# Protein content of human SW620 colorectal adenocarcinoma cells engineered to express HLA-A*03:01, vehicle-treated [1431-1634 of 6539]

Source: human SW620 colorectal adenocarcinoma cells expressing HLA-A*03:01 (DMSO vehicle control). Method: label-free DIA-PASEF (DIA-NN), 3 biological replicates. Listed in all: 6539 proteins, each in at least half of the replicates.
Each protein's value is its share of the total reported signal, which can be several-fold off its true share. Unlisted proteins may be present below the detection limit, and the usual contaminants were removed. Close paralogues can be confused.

rank	gene_name	protein	share (%)
1431	OPA1	Dynamin-like GTPase OPA1, mitochondrial	0.012
1432	MOGS	Mannosyl-oligosaccharide glucosidase	0.012
1433	SRP54	Signal recognition particle subunit SRP54	0.012
1434	CMAS	N-acylneuraminate cytidylyltransferase	0.012
1435	HP1BP3	Heterochromatin protein 1-binding protein 3	0.012
1436	BCCIP	BRCA2 and CDKN1A-interacting protein	0.012
1437	DNAJC11	DnaJ homolog subfamily C member 11	0.012
1438	WASHC5	WASH complex subunit 5	0.012
1439	TMED5	Transmembrane emp24 domain-containing protein 5	0.012
1440	TRIR	Telomerase RNA component interacting RNase	0.012
1441	TMED2	Transmembrane emp24 domain-containing protein 2	0.012
1442	GFUS	GDP-L-fucose synthase	0.012
1443	EPHB2	Ephrin type-B receptor 2	0.012
1444	MRPS28	Small ribosomal subunit protein bS1m	0.012
1445	ALDH1B1	Aldehyde dehydrogenase X, mitochondrial	0.012
1446	EIF2A	Eukaryotic translation initiation factor 2A	0.012
1447	EXOSC2	Exosome complex component RRP4	0.012
1448	MRPL12	Large ribosomal subunit protein bL12m	0.012
1449	SUCLA2	Succinate--CoA ligase [ADP-forming] subunit beta, mitochondrial	0.012
1450	TMEM70	Transmembrane protein 70, mitochondrial	0.012
1451	SDHA	Succinate dehydrogenase [ubiquinone] flavoprotein subunit, mitochondrial	0.012
1452	GNL2	Nucleolar GTP-binding protein 2	0.012
1453	USO1	General vesicular transport factor p115	0.011
1454	M6PR	Cation-dependent mannose-6-phosphate receptor	0.011
1455	SEC31A	Protein transport protein Sec31A	0.011
1456	NIFK	MKI67 FHA domain-interacting nucleolar phosphoprotein	0.011
1457	BLMH	Bleomycin hydrolase	0.011
1458	VSNL1	Visinin-like protein 1	0.011
1459	EXOSC6	Exosome complex component MTR3	0.011
1460	LIMS1	LIM and senescent cell antigen-like-containing domain protein 1	0.011
1461	HSPBP1	Hsp70-binding protein 1	0.011
1462	PATJ	InaD-like protein	0.011
1463	STK26	Serine/threonine-protein kinase 26	0.011
1464	HSPA13	Heat shock 70 kDa protein 13	0.011
1465	KMT2C	Histone-lysine N-methyltransferase 2C	0.011
1466	FNBP1L	Formin-binding protein 1-like	0.011
1467	P4HA1	Prolyl 4-hydroxylase subunit alpha-1	0.011
1468	SRP72	Signal recognition particle subunit SRP72	0.011
1469	ADH5	Alcohol dehydrogenase class-3	0.011
1470	TUBG1	Tubulin gamma-1 chain	0.011
1471	L1RE1	LINE-1 retrotransposable element ORF1 protein	0.011
1472	ZC3H15	Zinc finger CCCH domain-containing protein 15	0.011
1473	BMS1	Ribosome biogenesis protein BMS1 homolog	0.011
1474	NCAPD2	Condensin complex subunit 1	0.011
1475	MRPS7	Small ribosomal subunit protein uS7m	0.011
1476	DYNC1LI2	Cytoplasmic dynein 1 light intermediate chain 2	0.011
1477	RDH11	Retinol dehydrogenase 11	0.011
1478	ZFP1	Zinc finger protein 1 homolog	0.011
1479	WASF2	Actin-binding protein WASF2	0.011
1480	RHEB	GTP-binding protein Rheb	0.011
1481	SART3	Spliceosome associated factor 3, U4/U6 recycling protein	0.011
1482	SEH1L	Nucleoporin SEH1	0.011
1483	SNX6	Sorting nexin-6	0.011
1484	FLOT1	Flotillin-1	0.011
1485	POLD1	DNA polymerase delta catalytic subunit	0.011
1486	NDUFB3	NADH dehydrogenase [ubiquinone] 1 beta subcomplex subunit 3	0.011
1487	COX7A2	Cytochrome c oxidase subunit 7A2, mitochondrial	0.011
1488	CDC42BPB	Serine/threonine-protein kinase MRCK beta	0.011
1489	TMT1B	Thiol S-methyltransferase TMT1B	0.011
1490	ZPR1	Zinc finger protein ZPR1	0.011
1491	TBL3	Transducin beta-like protein 3	0.011
1492	SEPHS1	Selenide, water dikinase 1	0.011
1493	YLPM1	YLP motif-containing protein 1	0.011
1494	CENPV	Centromere protein V	0.011
1495	PFKL	ATP-dependent 6-phosphofructokinase, liver type	0.011
1496	TIMM50	Mitochondrial import inner membrane translocase subunit TIM50	0.011
1497	MRPS17	Small ribosomal subunit protein uS17m	0.011
1498	NDUFA11	NADH dehydrogenase [ubiquinone] 1 alpha subcomplex subunit 11	0.011
1499	PALD1	Paladin	0.011
1500	SNW1	SNW domain-containing protein 1	0.011
1501	POLR2B	DNA-directed RNA polymerase II subunit RPB2	0.011
1502	SF3B4	Splicing factor 3B subunit 4	0.011
1503	MAD2L1	Mitotic spindle assembly checkpoint protein MAD2A	0.011
1504	DYNLRB1	Dynein light chain roadblock-type 1	0.011
1505	ATP6V1E1	V-type proton ATPase subunit E 1	0.011
1506	JPT2	Jupiter microtubule associated homolog 2	0.011
1507	ASF1B	Histone chaperone ASF1B	0.011
1508	GYG1	Glycogenin-1	0.011
1509	SEPTIN11	Septin-11	0.011
1510	ATAD1	Outer mitochondrial transmembrane helix translocase	0.011
1511	MRPS16	Small ribosomal subunit protein bS16m	0.011
1512	HIGD1A	HIG1 domain family member 1A, mitochondrial	0.011
1513	WDR5	WD repeat-containing protein 5	0.011
1514	MTREX	Exosome RNA helicase MTR4	0.011
1515	NUP85	Nuclear pore complex protein Nup85	0.011
1516	SCRIB	Protein scribble homolog	0.011
1517	CPOX	Oxygen-dependent coproporphyrinogen-III oxidase, mitochondrial	0.011
1518	COPS5	COP9 signalosome complex subunit 5	0.011
1519	PHF5A	PHD finger-like domain-containing protein 5A	0.011
1520	FXR1	RNA-binding protein FXR1	0.011
1521	PDS5A	Sister chromatid cohesion protein PDS5 homolog A	0.011
1522	PRKCA	Protein kinase C alpha type	0.011
1523	CHLSN	Protein cholesin	0.011
1524	NDRG3	Protein NDRG3	0.011
1525	ATG3	Ubiquitin-like-conjugating enzyme ATG3	0.011
1526	SPR	Sepiapterin reductase	0.011
1527	TBRG4	FAST kinase domain-containing protein 4	0.011
1528	SNX5	Sorting nexin-5	0.011
1529	CCDC86	Coiled-coil domain-containing protein 86	0.011
1530	NDUFS5	NADH dehydrogenase [ubiquinone] iron-sulfur protein 5	0.011
1531	DYNC1LI1	Cytoplasmic dynein 1 light intermediate chain 1	0.01
1532	MRPS15	Small ribosomal subunit protein uS15m	0.01
1533	RAD23A	UV excision repair protein RAD23 homolog A	0.01
1534	ECI2	Enoyl-CoA delta isomerase 2	0.01
1535	MME	Neprilysin	0.01
1536	PPP5C	Serine/threonine-protein phosphatase 5	0.01
1537	WDR74	WD repeat-containing protein 74	0.01
1538	NOC2L	Nucleolar complex protein 2 homolog	0.01
1539	LCK	Tyrosine-protein kinase Lck	0.01
1540	SNX1	Sorting nexin-1	0.01
1541	PTBP3	Polypyrimidine tract-binding protein 3	0.01
1542	ERI1	3'-5' exoribonuclease 1	0.01
1543	GTPBP1	GTP-binding protein 1	0.01
1544	S100A11	Protein S100-A11	0.01
1545	SETD3	Actin-histidine N-methyltransferase	0.01
1546	KPNA6	Importin subunit alpha-7	0.01
1547	COPS2	COP9 signalosome complex subunit 2	0.01
1548	ARFIP1	Arfaptin-1	0.01
1549	SFN	14-3-3 protein sigma	0.01
1550	USP9X	Ubiquitin carboxyl-terminal hydrolase 9X	0.01
1551	KTN1	Kinectin	0.01
1552	CAB39	Calcium-binding protein 39	0.01
1553	GPX4	Phospholipid hydroperoxide glutathione peroxidase GPX4	0.01
1554	CAMK2D	Calcium/calmodulin-dependent protein kinase type II subunit delta	0.01
1555	PACSIN2	Protein kinase C and casein kinase substrate in neurons protein 2	0.01
1556	BOLA2	BolA-like protein 2	0.01
1557	RRS1	Ribosome biogenesis regulatory protein homolog	0.01
1558	SKIC8	Superkiller complex protein 8	0.01
1559	EIF2AK2	Interferon-induced, double-stranded RNA-activated protein kinase	0.01
1560	SNRNP40	U5 small nuclear ribonucleoprotein 40 kDa protein	0.01
1561	BRD4	Bromodomain-containing protein 4	0.01
1562	SH3BGRL	Adapter SH3BGRL	0.01
1563	NUP205	Nuclear pore complex protein Nup205	0.01
1564	UCHL5	Ubiquitin carboxyl-terminal hydrolase isozyme L5	0.01
1565	SUPT20H	Transcription factor SPT20 homolog	0.01
1566	RDX	Radixin	0.01
1567	MSI2	RNA-binding protein Musashi homolog 2	0.01
1568	PREP	Prolyl endopeptidase	0.01
1569	PIP4K2C	Phosphatidylinositol 5-phosphate 4-kinase type-2 gamma	0.01
1570	COPS3	COP9 signalosome complex subunit 3	0.01
1571	PSMD9	26S proteasome non-ATPase regulatory subunit 9	0.01
1572	SCO1	Protein SCO1 homolog, mitochondrial	0.01
1573	DCK	Deoxycytidine kinase	0.01
1574	RFC5	Replication factor C subunit 5	0.01
1575	PKP3	Plakophilin-3	0.01
1576	UBAP2L	Ubiquitin-associated protein 2-like	0.01
1577	DDAH2	Putative hydrolase DDAH2	0.01
1578	NUDT3	Diphosphoinositol polyphosphate phosphohydrolase 1	0.01
1579	FAF2	FAS-associated factor 2	0.01
1580	RRP15	RRP15-like protein	0.01
1581	SMARCA4	SWI/SNF-related matrix-associated actin-dependent regulator of chromatin subfamily A member 4	0.01
1582	EXOSC10	Exosome complex component 10	0.01
1583	RFC3	Replication factor C subunit 3	0.01
1584	AIMP2	Aminoacyl tRNA synthase complex-interacting multifunctional protein 2	0.01
1585	VRK1	Serine/threonine-protein kinase VRK1	0.01
1586	TPD52	Tumor protein D52	0.01
1587	CEMIP	Cell migration-inducing and hyaluronan-binding protein	0.01
1588	USP39	Ubiquitin carboxyl-terminal hydrolase 39	0.01
1589	THOC2	THO complex subunit 2	0.01
1590	HSDL2	Hydroxysteroid dehydrogenase-like protein 2	0.01
1591	CSNK2A2	Casein kinase II subunit alpha'	0.01
1592	SCRN1	Secernin-1	0.01
1593	MRPL43	Large ribosomal subunit protein mL43	0.01
1594	UMPS	Uridine 5'-monophosphate synthase	0.01
1595	CHMP5	Charged multivesicular body protein 5	0.01
1596	TCERG1	Transcription elongation regulator 1	0.01
1597	MAPK13	Mitogen-activated protein kinase 13	0.01
1598	SUPT5H	Transcription elongation factor SPT5	0.01
1599	PUM3	Pumilio homolog 3	0.01
1600	ASPH	Aspartyl/asparaginyl beta-hydroxylase	0.01
1601	WDR75	WD repeat-containing protein 75	0.01
1602	RRP1B	Ribosomal RNA processing protein 1 homolog B	0.01
1603	RBM10	RNA-binding protein 10	0.01
1604	PDPR	Pyruvate dehydrogenase phosphatase regulatory subunit, mitochondrial	0.01
1605	BPNT1	3'(2'),5'-bisphosphate nucleotidase 1	0.01
1606	EPB41L2	Band 4.1-like protein 2	0.01
1607	THOC1	THO complex subunit 1	0.01
1608	ITGA6	Integrin alpha-6	0.0099
1609	U2SURP	U2 snRNP-associated SURP motif-containing protein	0.0099
1610	POLDIP3	Polymerase delta-interacting protein 3	0.0099
1611	TACO1	Translational activator of cytochrome c oxidase 1	0.0099
1612	EXOSC8	Exosome complex component RRP43	0.0099
1613	UPP1	Uridine phosphorylase 1	0.0099
1614	TMOD3	Tropomodulin-3	0.0099
1615	APIP	Methylthioribulose-1-phosphate dehydratase	0.0099
1616	ESYT2	Extended synaptotagmin-2	0.0099
1617	MRPS27	Small ribosomal subunit protein mS27	0.0099
1618	ACAD9	Complex I assembly factor ACAD9, mitochondrial	0.0099
1619	ACOT9	Acyl-coenzyme A thioesterase 9, mitochondrial	0.0099
1620	TWF2	Twinfilin-2	0.0099
1621	THOP1	Thimet oligopeptidase	0.0099
1622	PPP3CA	Protein phosphatase 3 catalytic subunit alpha	0.0098
1623	IK	Protein Red	0.0098
1624	ARL8B	ADP-ribosylation factor-like protein 8B	0.0098
1625	RLIG1	RNA ligase 1	0.0098
1626	CD151	CD151 antigen	0.0098
1627	TPP1	Tripeptidyl-peptidase 1	0.0098
1628	NSA2	Ribosome biogenesis protein NSA2 homolog	0.0098
1629	NUP214	Nuclear pore complex protein Nup214	0.0098
1630	DTD1	D-aminoacyl-tRNA deacylase 1	0.0098
1631	TOR1AIP1	Torsin-1A-interacting protein 1	0.0098
1632	TUT7	Terminal uridylyltransferase 7	0.0098
1633	DDX54	ATP-dependent RNA helicase DDX54	0.0098
1634	TTC1	Tetratricopeptide repeat protein 1	0.0098